Title: Os05g0111200, Os05g0111200 protein in Oryza sativa

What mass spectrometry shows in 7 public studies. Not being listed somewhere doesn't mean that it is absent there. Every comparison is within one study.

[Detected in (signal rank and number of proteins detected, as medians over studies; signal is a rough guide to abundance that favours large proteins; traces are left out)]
- seed: rank 100 of 6000 (1 study)
- shoot (Oryza sativa with Rhizoctonia solani): rank 1900 of 4300 (1 study)
- shoot: rank 2000 of 4300 (1 study)
- leaf: rank 2900 of 7700 (4 studies, 2500 to 3700)

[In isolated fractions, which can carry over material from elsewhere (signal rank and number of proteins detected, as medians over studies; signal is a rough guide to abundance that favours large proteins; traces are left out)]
- mature grain, starch granules: rank 35 of 1200 (1 study)

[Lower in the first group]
- 150 mM NaCl (12 h) vs untreated, in leaves of two-week-old hydroponically grown rice plants: 1.7x (n=3)

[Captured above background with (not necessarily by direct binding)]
- pull-down from GPX1-overexpressing line vs wild type, in pull-downs from native extracts of 2-week-old rice seedlings: 5.2x (n=3)

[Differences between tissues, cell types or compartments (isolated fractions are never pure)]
- seed vs leaf, in Oryza sativa: 82x higher (n=3)